Title: Escherichia coli biofilm organic acids and sugar phosphates at 0.40% versus 0.01% magnesium sulfate

Escherichia coli biofilms were grown for 72 h at 30 °C in CFA medium containing 0.40% or 0.01% (w/v) magnesium sulfate. This tests how Mg2+, which is reported to inhibit biofilm formation, reshapes central metabolism. Washed biofilm cells were extracted with cold solvent and measured by targeted negative-ion LC-MS/MS.

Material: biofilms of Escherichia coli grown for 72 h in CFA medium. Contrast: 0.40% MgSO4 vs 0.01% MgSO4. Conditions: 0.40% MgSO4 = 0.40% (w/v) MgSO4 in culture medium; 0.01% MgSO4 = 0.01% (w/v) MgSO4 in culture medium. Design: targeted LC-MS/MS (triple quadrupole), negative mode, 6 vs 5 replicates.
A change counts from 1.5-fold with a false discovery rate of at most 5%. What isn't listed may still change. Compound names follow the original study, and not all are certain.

Of 21 compounds compared, 2 were higher and 4 lower in “0.40% MgSO4” than in “0.01% MgSO4”.

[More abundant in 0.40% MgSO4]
{"molecule": "Glucose 6-phosphate", "fold_change": "3-fold"}
{"molecule": "cis-Aconitic acid", "fold_change": "2-fold"}

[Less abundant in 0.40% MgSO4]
{"metabolite": "Fumaric acid", "fold_change": "3.5-fold"}
{"metabolite": "Glutaric acid", "fold_change": "3.5-fold"}
{"metabolite": "Glycerol 2-phosphate", "fold_change": "3.1-fold"}
{"metabolite": "Citramalic acid", "fold_change": "2.7-fold"}

Glucose 6-phosphate, the entry point of glycolysis and the pentose phosphate pathway, is higher at the elevated magnesium level, as is cis-aconitate. Fumarate, glutarate and glycerol 2-phosphate are lower.